CRYBG2 (Crystallin beta-gamma domain containing 2), Sus scrofa

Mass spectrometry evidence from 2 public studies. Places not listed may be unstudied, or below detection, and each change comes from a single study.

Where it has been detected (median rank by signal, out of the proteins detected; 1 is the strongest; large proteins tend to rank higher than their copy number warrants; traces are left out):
• pancreatic ductal organoids: rank 2400 of 8300 (1 study)
• IPEC-J2 cells (Sus scrofa with Salmonella enterica): rank 1300 of 2100 (1 study)
• IPEC-J2 cells: rank 1400 of 2000 (1 study)